# Nme7 (Nucleoside diphosphate kinase homolog 7), Rattus norvegicus

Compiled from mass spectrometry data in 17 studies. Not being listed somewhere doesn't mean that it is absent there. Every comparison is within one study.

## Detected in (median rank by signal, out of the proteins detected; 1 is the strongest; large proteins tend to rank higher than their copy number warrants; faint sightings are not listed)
- spermatids  no. 1400 of 4200 (1 study)
- spermatocytes  no. 1600 of 4300 (1 study)
- testis  no. 1400 of 2900 (3 studies, 1200 to 1500)
- lung  no. 3700 of 7600 (2 studies, 3400 to 3900)
- spinal cord  no. 3400 of 6200 (3 studies, 3200 to 4000)
- lateral septum  no. 2600 of 3800 (1 study)
- heart primordium  no. 3700 of 7200 (1 study)
- hippocampus  no. 4200 of 8000 (3 studies, 3100 to 5300)
- frontal cortex  no. 3900 of 6700 (1 study)
- primitive heart tube  no. 4100 of 7100 (1 study)
- neurointermediate lobe of pituitary  no. 4400 of 7300 (2 studies, 4200 to 4600)

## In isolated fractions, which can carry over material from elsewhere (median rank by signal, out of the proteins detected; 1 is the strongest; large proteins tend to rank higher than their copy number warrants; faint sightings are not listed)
- spermatids, manchette  no. 390 of 1700 (1 study)

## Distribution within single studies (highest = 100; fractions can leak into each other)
- testis 100, lung 21, skeletal muscle 19, kidney 7

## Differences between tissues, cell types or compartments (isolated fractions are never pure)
- Rattus norvegicus; testis vs liver, both fresh frozen: quantified only in testis frozen (n=4)
- Rattus norvegicus; testis vs kidney: 14x higher (n=4)